== CATHL4 Cathelicidin-4 in Bos taurus [P33046] ==

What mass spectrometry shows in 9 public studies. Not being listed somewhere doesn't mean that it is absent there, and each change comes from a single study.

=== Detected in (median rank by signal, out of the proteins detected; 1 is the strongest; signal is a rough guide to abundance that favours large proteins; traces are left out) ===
- milk somatic cells | rank 34 of 1500 (1 study)
- milk | rank 100 of 410 (2 studies, 88 to 120)
- kefir (microbial community with Bos taurus) | rank 200 of 390 (1 study)
- cottage cheese (microbial community with Bos taurus) | rank 280 of 700 (1 study)
- milk (Bos mutus with Bos taurus) | rank 210 of 410 (1 study)
- yogurt (microbial community with Bos taurus) | rank 310 of 580 (1 study)
- rumen wall | rank 340 of 560 (1 study)
- Brie cheese (microbial community with Bos taurus) | rank 600 of 1400 (1 study)
- rumen epithelium | rank 1800 of 3000 (1 study)
- kidney | rank 3000 of 5200 (1 study)

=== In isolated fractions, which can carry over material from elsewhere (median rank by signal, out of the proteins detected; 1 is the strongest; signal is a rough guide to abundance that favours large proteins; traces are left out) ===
- blood serum, filter-retained particles | rank 50 of 1100 (1 study)
- heart, mitochondria | rank 700 of 3500 (1 study)

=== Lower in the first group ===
- heat inactivation after EV depletion vs no heat inactivation [small extracellular vesicles isolated by ultracentrifugation from foetal bovine serum]: 1.9-fold (n=3)
- heat inactivation after EV depletion vs heat inactivation before EV depletion [small extracellular vesicles isolated by ultracentrifugation from foetal bovine serum]: 2.2-fold (n=3)